## Uncharacterized protein (Tc00.1047053511239.10), Trypanosoma cruzi

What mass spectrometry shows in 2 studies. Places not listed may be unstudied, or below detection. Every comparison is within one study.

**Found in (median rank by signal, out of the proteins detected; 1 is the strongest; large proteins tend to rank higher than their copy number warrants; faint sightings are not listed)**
epimastigotes | rank 4200 of 7500 (1 study)

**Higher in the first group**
metacyclic trypomastigotes vs epimastigotes — Trypanosoma cruzi Sylvio X10 metacyclic trypomastigotes purified from culture vs Trypanosoma cruzi Sylvio X10 epimastigotes from axenic culture — 1.9-fold (n=4)
amastigotes vs epimastigotes — Trypanosoma cruzi Sylvio X10 amastigotes purified from infected H9-C2 cardiomyocyte cultures vs Trypanosoma cruzi Sylvio X10 epimastigotes from axenic culture — 5.9-fold (n=4)
cell-derived trypomastigotes vs epimastigotes — Trypanosoma cruzi Sylvio X10 cell culture-derived trypomastigotes from infected H9-C2 cardiomyocyte cultures vs Trypanosoma cruzi Sylvio X10 epimastigotes from axenic culture — 5.1-fold (n=4)